**Homo sapiens MTHFD1L – Monofunctional C1-tetrahydrofolate synthase, mitochondrial (entries 1 to 295 of 885)**

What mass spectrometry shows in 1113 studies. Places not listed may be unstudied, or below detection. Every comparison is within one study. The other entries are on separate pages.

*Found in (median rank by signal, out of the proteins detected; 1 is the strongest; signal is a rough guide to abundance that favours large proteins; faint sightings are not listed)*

  HEK293 Flp-In cells — rank 170 of 8400 (1 study)
  1411H cells — rank 110 of 2100 (1 study)
  OMM2.5 cells — rank 150 of 3400 (1 study)
  prostate cancer organoids — rank 220 of 7100 (1 study)
  NCI-H1568 cells — rank 280 of 7200 (1 study)
  giant cell tumor of bone cells — rank 280 of 7000 (1 study)
  Flp-In 293 cells — rank 300 of 7700 (1 study)
  VM-Cub-1 cells — rank 180 of 2400 (1 study)
  fibroblasts (Homo sapiens with Human betaherpesvirus 5) — rank 310 of 6900 (1 study)
  SU.86.86 cells — rank 330 of 7900 (1 study)
  proximal tubular epithelial cells — rank 360 of 6400 (1 study)
  SNU-C5 cells (Homo sapiens with Escherichia coli) — rank 430 of 9100 (1 study)
  Flp-In T-REx 293 cells — rank 430 of 8300 (1 study)
  SNU-C5 cells — rank 460 of 8000 (1 study)
  SW1463 cells — rank 480 of 8600 (1 study)
  THP-1 macrophages (Homo sapiens with Vaccinia virus) — rank 440 of 7200 (1 study)
  KYSE-270 cells — rank 490 of 8300 (1 study)
  HBLAK cells — rank 270 of 2400 (1 study)
  U1 cells (Homo sapiens with Human immunodeficiency virus 1) — rank 450 of 6400 (1 study)
  SEM cells — rank 510 of 8100 (1 study)
  OCI-Ly1 cells — rank 520 of 7900 (1 study)
  NCI-H23 cells — rank 430 of 5400 (2 studies, 180 to 690)
  OMM2.3 cells — rank 340 of 3300 (1 study)
  MAST109 cells — rank 560 of 8700 (1 study)
  H1299 cells — rank 530 of 7300 (3 studies, 460 to 2000)
  bladder cancer cell lines — rank 450 of 4900 (1 study)
  cultured breast cell line — rank 540 of 6900 (1 study)
  N/TERT-1 keratinocytes — rank 550 of 6900 (1 study)
  imBMEP-A cells — rank 400 of 3500 (1 study)
  lymphoma cell lines — rank 660 of 9100 (1 study)
  osteosarcoma cells — rank 590 of 7100 (1 study)
  cancer cell lines — rank 580 of 6900 (2 studies, 560 to 600)
  Mast97 cells — rank 670 of 8700 (1 study)
  HFFF-TERT fibroblasts (Homo sapiens with human cytomegalovirus) — rank 540 of 5800 (1 study)
  MEL202 R625G-DEG cells — rank 650 of 7900 (1 study)
  293T cells (Homo sapiens with Severe acute respiratory syndrome coronavirus 2) — rank 640 of 7600 (1 study)
  1BR3-hTERT cells — rank 630 of 7400 (1 study)
  embryonic stem cells — rank 640 of 7100 (6 studies, 440 to 1600)
  293T cells — rank 560 of 5400 (2 studies, 490 to 630)
  UPMM3 cells — rank 440 of 3200 (1 study)
  mesangial cells — rank 640 of 6800 (1 study)
  RH36 cells — rank 500 of 4300 (1 study)
  breast cell lines — rank 380 of 2300 (1 study)
  SNU-423 cells — rank 650 of 6600 (1 study)
  HSMM-C3 cells — rank 520 of 4100 (1 study)
  MDA-MB-231-LM2 cells — rank 610 of 5600 (1 study)
  fibroblasts (Homo sapiens with Murine respirovirus) — rank 700 of 7300 (1 study)
  LS180 cells — rank 860 of 11000 (1 study)
  KMS-34 cells — rank 570 of 4700 (1 study)
  GSC456 glioblastoma stem cells — rank 700 of 7000 (1 study)
  WM239A cells — rank 710 of 7200 (1 study)
  U2OS cells — rank 590 of 4800 (20 studies, middle half 380 to 1200)
  A549 cells (Homo sapiens with Human adenovirus C serotype 5) — rank 640 of 5600 (1 study)
  HL-60 cells — rank 630 of 5500 (4 studies, 450 to 1800)
  GP2d cells — rank 680 of 6200 (1 study)
  KCNR cells — rank 820 of 8700 (1 study)
  urothelial cells — rank 760 of 7500 (1 study)
  HAP1 cells — rank 740 of 7000 (12 studies, middle half 370 to 980)
  SF188 cells — rank 470 of 2800 (1 study)
  MOLT-4 cells — rank 670 of 5600 (2 studies, 500 to 840)
  KBM-7 cells — rank 780 of 7500 (1 study)
  HFFF-TERT fibroblasts (Homo sapiens with Human betaherpesvirus 5) — rank 760 of 7000 (2 studies, 750 to 770)
  urothelial cells (Homo sapiens with BK polyomavirus) — rank 790 of 7500 (1 study)
  Hep3B2.1-7 cells — rank 740 of 6600 (1 study)
  MRC-5 cells (Homo sapiens with Simian adenovirus Y25 with Severe acute respiratory syndrome coronavirus 2) — rank 700 of 5900 (1 study)
  valve interstitial cells — rank 800 of 7600 (1 study)
  embryoid bodies — rank 780 of 7200 (1 study)
  hepatic stellate cells — rank 740 of 6400 (1 study)
  SW620 cells — rank 660 of 5000 (6 studies, 130 to 1100)
  UPMM2 cells — rank 510 of 3000 (1 study)
  D283 Med cells — rank 920 of 9600 (1 study)
  HUVEC-CS cells — rank 720 of 5900 (1 study)
  Huh7 cells (Homo sapiens with MERS coronavirus) — rank 780 of 6900 (1 study)
  hematopoietic stem cells — rank 560 of 3500 (1 study)
  bone marrow mesenchymal stem cells — rank 700 of 5500 (2 studies, 540 to 870)
  astrocytes (Homo sapiens with Human immunodeficiency virus 1 with Severe acute respiratory syndrome coronavirus 2) — rank 710 of 5600 (1 study)
  kidney tubular epithelial cells — rank 910 of 9200 (1 study)
  granulosa cells — rank 600 of 4000 (4 studies, 470 to 1000)
  HCT116 cells — rank 680 of 5100 (34 studies, middle half 530 to 860)
  HFFF-TERT fibroblasts (Homo sapiens with Vaccinia virus) — rank 800 of 6900 (2 studies, 670 to 930)
  EA.hy926 cells — rank 850 of 7900 (2 studies, 610 to 1100)
  RD cells — rank 850 of 7700 (2 studies, 420 to 1300)
  A549 cells (Homo sapiens with Simian adenovirus Y25 with Severe acute respiratory syndrome coronavirus 2) — rank 780 of 6400 (1 study)
  HFFF-TERT fibroblasts — rank 810 of 6900 (2 studies, 690 to 930)
  T-REx-293 cells — rank 820 of 7100 (2 studies, 760 to 880)
  RKO cells — rank 710 of 5200 (9 studies, middle half 670 to 870)
  stem cell-derived cerebral organoids — rank 740 of 5600 (1 study)
  induced pluripotent stem cells — rank 830 of 7000 (20 studies, middle half 780 to 1100)
  T24 cells — rank 760 of 5700 (3 studies, 460 to 1400)
  placenta barrier model — rank 840 of 7000 (1 study)
  LUHMES cells — rank 690 of 4700 (2 studies, 680 to 700)
  MCF7 and T47D cells — rank 870 of 7400 (1 study)
  Huh7 cells (Homo sapiens with SARS coronavirus) — rank 810 of 6500 (1 study)
  LN-18 cells — rank 480 of 2300 (1 study)
  iPSC-derived cardioids — rank 690 of 4600 (1 study)
  A549-ACE2 cells (Homo sapiens with Severe acute respiratory syndrome coronavirus 2) — rank 780 of 5700 (3 studies, 640 to 2900)
  iPSC-derived endothelial cells — rank 850 of 6700 (1 study)
  iPSC-derived microglia — rank 830 of 6500 (3 studies, 690 to 1500)
  UM-UC-3 cells — rank 670 of 4100 (2 studies, 410 to 930)
  endothelial cells — rank 540 of 2700 (2 studies, 440 to 640)
  MD55A3 cells — rank 920 of 7700 (1 study)
  MRC-5 cells — rank 810 of 5900 (1 study)
  MDA-MB-468 cells — rank 780 of 5600 (5 studies, 550 to 1800)
  ERα-CALUX cells — rank 720 of 4700 (1 study)
  astrocytes (Homo sapiens with Severe acute respiratory syndrome coronavirus 2) — rank 790 of 5600 (1 study)
  A549-ACE2 cells — rank 800 of 5700 (3 studies, 630 to 2600)
  fibroblasts (Homo sapiens with human cytomegalovirus) — rank 870 of 6600 (1 study)
  LN-229 cells — rank 580 of 2900 (1 study)
  MUTZ-3 cells — rank 700 of 4200 (1 study)
  Ramos cells — rank 720 of 4500 (5 studies, 660 to 1500)
  H4 neuroglioma cells — rank 630 of 3500 (1 study)
  cholangiocytes — rank 930 of 7500 (1 study)
  PSN1 cells — rank 1000 of 8900 (1 study)
  SCaBER cells — rank 800 of 5400 (1 study)
  KM12L4a cells — rank 830 of 5600 (1 study)
  SaOS-2 cells — rank 930 of 7000 (1 study)
  KG-1 cells — rank 870 of 6000 (1 study)
  DKFZ-BT40 cells — rank 860 of 5600 (1 study)
  OV231 cells — rank 970 of 7200 (1 study)
  liver sinusoidal endothelial cells — rank 950 of 6800 (1 study)
  KG-1a cells — rank 890 of 6000 (1 study)
  cultured cancer cells — rank 1100 of 8300 (1 study)
  NCI-H929 cells — rank 1100 of 8500 (1 study)
  iPSC-derived cardiac cells — rank 960 of 6800 (1 study)
  Expi293F cells — rank 670 of 3400 (1 study)
  osteoblasts — rank 970 of 7100 (1 study)
  outer annulus fibrosus — rank 450 of 1500 (1 study)
  PEO1 cells — rank 920 of 6300 (1 study)
  dermal microvascular endothelial cells — rank 950 of 6700 (2 studies, 800 to 1100)
  Huh7 cells — rank 1000 of 7400 (9 studies, middle half 880 to 1100)
  RS4;11 cells — rank 910 of 5800 (1 study)
  SW480 and SW620 cells — rank 720 of 3700 (1 study)
  HEK293T cells — rank 860 of 5200 (47 studies, middle half 570 to 1200)
  U937 cells — rank 880 of 5400 (6 studies, 420 to 1600)
  differentiated neural progenitor cells — rank 930 of 5900 (1 study)
  OCI cells — rank 650 of 2900 (1 study)
  CD4+ T cells — rank 1100 of 7700 (3 studies, 700 to 1200)
  H441 cells — rank 1100 of 7600 (3 studies, 780 to 1100)
  Hs 578T cells — rank 930 of 5800 (1 study)
  SW1710 cells — rank 610 of 2500 (1 study)
  A549-hACE2 cells (Homo sapiens with Severe acute respiratory syndrome coronavirus 2) — rank 1000 of 6700 (1 study)
  low-grade serous ovarian carcinoma cell lines — rank 910 of 5500 (1 study)
  SIG-M5 cells — rank 940 of 5800 (1 study)
  H9 embryonic stem cells — rank 840 of 4600 (1 study)
  retinal pigment epithelium — rank 1100 of 7100 (1 study)
  U-87 MG cells — rank 1100 of 7400 (3 studies, 670 to 1600)
  SKM-1 cells — rank 980 of 6000 (1 study)
  prostate cancer cells — rank 1100 of 7100 (3 studies, 640 to 1500)
  colon cancer cells — rank 1000 of 6100 (1 study)
  HEK293 cells — rank 970 of 5700 (50 studies, middle half 760 to 1300)
  HFFF2 cells — rank 1000 of 6700 (1 study)
  neural stem cells — rank 1200 of 8400 (2 studies, 990 to 1400)
  renal proximal tubular epithelial cells (Homo sapiens with BK polyomavirus) — rank 1100 of 7500 (1 study)
  ARPE-19 cells — rank 1000 of 6600 (2 studies, 1000 to 1100)
  B-ALL cells — rank 550 of 1800 (1 study)
  renal proximal tubular epithelial cells — rank 1100 of 7500 (1 study)
  fibroblasts — rank 990 of 5700 (6 studies, 330 to 1600)
  astrocytes — rank 820 of 4000 (3 studies, 640 to 1500)
  mammary epithelial and breast cancer cell lines — rank 860 of 4300 (1 study)
  brain endothelial cells — rank 1200 of 8500 (1 study)
  neural progenitor cells — rank 1100 of 6500 (4 studies, 280 to 3900)
  COR-L24 cells — rank 1200 of 8500 (1 study)
  A549-hACE2 cells — rank 1100 of 6700 (1 study)
  bone marrow mesenchymal stromal cells — rank 930 of 4800 (2 studies, 900 to 960)
  naive pluripotent stem cells — rank 880 of 4300 (1 study)
  iPSC-derived neurons — rank 1100 of 6900 (5 studies, 1000 to 2400)
  TEX cells — rank 1100 of 6800 (1 study)
  JJN-3 cells — rank 1300 of 8400 (1 study)
  CD8+ CAR-T cells — rank 1100 of 6400 (1 study)
  BE(2)-C cells — rank 1000 of 5400 (2 studies, 790 to 1200)
  HEK293A cells — rank 910 of 4400 (1 study)
  aortic endothelial cells — rank 1100 of 6100 (2 studies, 890 to 1300)
  H460 cells — rank 1100 of 6500 (1 study)
  SD-1 cells — rank 1000 of 5700 (1 study)
  U251 cells — rank 1000 of 5400 (3 studies, 980 to 1500)
  HepAD38 cells — rank 920 of 4400 (1 study)
  MEG-01 cells — rank 1200 of 7300 (2 studies, 960 to 1400)
  CHLA-266 cells — rank 740 of 2700 (1 study)
  MOLM-13 cells — rank 1100 of 5800 (3 studies, 1000 to 1400)
  A2780 cells — rank 1200 of 7300 (3 studies, 790 to 2000)
  BT-549 cells — rank 1100 of 5900 (4 studies, 830 to 1800)
  pluripotent stem cells — rank 1100 of 5600 (1 study)
  Huh7 cells (Homo sapiens with Severe acute respiratory syndrome coronavirus 2) — rank 1100 of 5900 (2 studies, 670 to 1500)
  HUVEC — rank 1100 of 6300 (6 studies, 460 to 1400)
  SCC13 cells — rank 950 of 4400 (1 study)
  HepG2 cells — rank 1100 of 5800 (21 studies, middle half 840 to 1300)
  PLB-985 cells — rank 1100 of 5900 (1 study)
  1321N1 cells — rank 1500 of 11000 (1 study)
  trophectoderm-like cells — rank 1300 of 8600 (1 study)
  HMC3 cells — rank 1300 of 8100 (2 studies, 1200 to 1400)
  PL-21 cells — rank 1100 of 5700 (1 study)
  OVCAR-3 cells — rank 1400 of 8700 (2 studies, 1300 to 1400)
  QBI-293 cells — rank 1200 of 7000 (1 study)
  ME-1 cells — rank 1100 of 5800 (1 study)
  meibomian gland carcinoma cells — rank 900 of 3800 (1 study)
  iPS cells — rank 850 of 3400 (5 studies, 750 to 990)
  T2 cells — rank 1000 of 4700 (1 study)
  CHME3 cells — rank 910 of 3800 (1 study)
  CHP-212 cells — rank 640 of 1900 (1 study)
  BJ-5ta cells — rank 1200 of 6400 (1 study)
  low-grade serous ovarian cancer cells — rank 860 of 3400 (1 study)
  EOL-1 cells — rank 1100 of 5900 (1 study)
  HSC-6 cells — rank 850 of 3200 (1 study)
  TIG-3 cells — rank 1200 of 6700 (1 study)
  A673 cells — rank 1200 of 5900 (2 studies, 1100 to 1200)
  iPSC-derived neural cells — rank 1400 of 8300 (1 study)
  blood outgrowth endothelial cells — rank 1400 of 8300 (1 study)
  dermal lymphatic endothelial cells — rank 1000 of 4600 (1 study)
  SCC-25 cells — rank 870 of 3300 (1 study)
  iPSC-derived cardiomyocyte differentiation culture — rank 1000 of 4400 (1 study)
  LGG275 astrocytoma cells — rank 1100 of 5300 (1 study)
  midbrain organoids — rank 1200 of 6300 (1 study)
  MCF10A cells — rank 1100 of 5600 (9 studies, middle half 850 to 1600)
  iPSC-derived midbrain progenitor cells — rank 1300 of 6700 (1 study)
  HD-MB03 cells — rank 1000 of 4300 (2 studies, 690 to 1300)
  HaCaT cells — rank 1200 of 5800 (5 studies, 1100 to 2100)
  myospheres — rank 770 of 2500 (1 study)
  gastric cancer cell lines — rank 1300 of 7500 (1 study)
  brain microvascular endothelial cells — rank 1100 of 4900 (5 studies, 770 to 1400)
  kidney endothelial cells — rank 1400 of 8500 (1 study)
  A1847 cells — rank 1000 of 4400 (1 study)
  KM12 cells — rank 1200 of 5500 (2 studies, 930 to 1400)
  mesenchymal stem cells — rank 1100 of 4800 (4 studies, 620 to 1400)
  RC-K8 cells — rank 1400 of 7800 (1 study)
  SK-BR-3 cells — rank 1200 of 5600 (1 study)
  SiHa cells (Homo sapiens with Human papillomavirus type 16) — rank 1000 of 3900 (1 study)
  Jurkat cells — rank 1200 of 5900 (18 studies, middle half 950 to 1600)
  A549 cells (Homo sapiens with Influenza A virus) — rank 1300 of 7100 (4 studies, 290 to 1400)
  NCI-H660 cells — rank 1600 of 9500 (1 study)
  Kasumi-1 cells — rank 1100 of 4500 (3 studies, 940 to 1200)
  OCI-AML2 cells — rank 1200 of 5200 (2 studies, 1000 to 1300)
  HFFF2 cells (Homo sapiens with Human betaherpesvirus 5) — rank 1300 of 6800 (1 study)
  VL-17A cells — rank 1300 of 6100 (1 study)
  HaCaT cells (Homo sapiens with Human alphaherpesvirus 1) — rank 1200 of 5800 (1 study)
  liver endothelial cells — rank 1500 of 8400 (1 study)
  RT-112 cells — rank 820 of 2600 (1 study)
  HEL92.1.7 cells — rank 1200 of 5800 (1 study)
  HFF-1 cells (Homo sapiens with Human betaherpesvirus 5) — rank 1200 of 5100 (1 study)
  HEK293T cells (Homo sapiens with Severe acute respiratory syndrome coronavirus 2) — rank 1200 of 5200 (1 study)
  MIA PaCa-2 cells — rank 1200 of 5600 (10 studies, middle half 1000 to 1700)
  CCRF-CEM cells — rank 990 of 3600 (1 study)
  umbilical vein endothelial cells — rank 1200 of 5600 (4 studies, 490 to 1700)
  92-1 cells — rank 890 of 2900 (1 study)
  SW480 cells — rank 1300 of 6500 (9 studies, middle half 940 to 1700)
  SK-N-BE(2) cells — rank 1300 of 6600 (2 studies, 1200 to 1500)
  A549 cells — rank 1300 of 6300 (28 studies, middle half 1000 to 1800)
  SKOV3-IP1 cells — rank 1300 of 6300 (1 study)
  HT-29 cells — rank 1400 of 7500 (5 studies, 1200 to 1900)
  luminal progenitor cells — rank 1300 of 5800 (1 study)
  HPNE cells — rank 1200 of 4900 (1 study)
  CuFi-5 cells — rank 1000 of 3700 (1 study)
  cancer-associated fibroblasts — rank 1400 of 6700 (2 studies, 460 to 2300)
  NCI-H1650 cells — rank 960 of 3300 (1 study)
  SUM159PT cells — rank 1300 of 5600 (5 studies, 640 to 3900)
  HK-2 cells (Homo sapiens with Severe acute respiratory syndrome coronavirus 2) — rank 1100 of 4300 (1 study)
  SW48 cells — rank 980 of 3400 (1 study)
  OCI-AML5 cells — rank 1300 of 5900 (1 study)
  lung endothelial cells — rank 1600 of 8500 (1 study)
  OKF6/TERT1 cells — rank 1100 of 4100 (1 study)
  trophectoderm stem cells — rank 930 of 3000 (1 study)
  C3A cells — rank 1000 of 3400 (1 study)
  LS174T cells — rank 1200 of 4700 (2 studies, 880 to 1500)
  skin fibroblasts — rank 1100 of 4100 (9 studies, middle half 980 to 1300)
  ML-2 cells — rank 1300 of 5800 (1 study)
  Panc-1 cells — rank 1300 of 5300 (9 studies, middle half 1100 to 1300)
  UT-7 cells — rank 1300 of 5900 (1 study)
  Ishikawa cells — rank 1300 of 5400 (2 studies, 800 to 1700)
  RMG-1 cells — rank 870 of 2500 (1 study)
  RPMI-8226 cells — rank 1400 of 6200 (2 studies, 1300 to 1400)
  colon organoids — rank 1300 of 5400 (2 studies, 890 to 1600)
  prostate tumor orthograft (Homo sapiens with Mus musculus) — rank 940 of 3000 (1 study)
  Burkitt lymphoma tumor — rank 1200 of 4900 (1 study)
  Caki-1 cells — rank 920 of 2800 (2 studies, 880 to 950)
  SK-N-BE(2) cells (Homo sapiens with Human alphaherpesvirus 3) — rank 1300 of 5600 (1 study)
  internal thoracic artery endothelial cells — rank 960 of 3000 (1 study)
  HFF cells infected with parasites (Toxoplasma gondii with Homo sapiens) — rank 1100 of 4000 (1 study)
  RCC4 cells — rank 1400 of 6300 (1 study)
  NCI-H292 cells — rank 790 of 2000 (1 study)
  SK-MEL-2 cells — rank 1400 of 6600 (1 study)
  SK-MEL-147 cells — rank 1600 of 8000 (1 study)
  CD8+ T cells — rank 960 of 2900 (1 study)
  primary hepatocytes — rank 1300 of 5400 (2 studies, 1000 to 1600)
  urothelial tumor cells — rank 1100 of 3700 (1 study)
  SK-OV-3 cells — rank 1200 of 4800 (3 studies, 1200 to 1600)
  hTERT RPE-1 cells — rank 1500 of 7100 (3 studies, 750 to 1900)
  ACHN cells — rank 1100 of 3400 (1 study)
  A431/CCKBR cells — rank 1100 of 3500 (1 study)
  A431 cells — rank 1400 of 6200 (4 studies, 850 to 1500)
  Calu-3 cells (Homo sapiens with Severe acute respiratory syndrome coronavirus 2) — rank 1600 of 7400 (3 studies, 1400 to 2500)
  H4 cells — rank 1300 of 5100 (1 study)
  endothelial colony forming cells — rank 1700 of 8300 (1 study)
  SeAx cells — rank 1100 of 3500 (1 study)
  iPSC-derived cortical neurons — rank 1400 of 5500 (2 studies, 810 to 1900)
  cardiac microtissue — rank 1100 of 3300 (1 study)
  KGN cells — rank 1200 of 4100 (3 studies, 430 to 1400)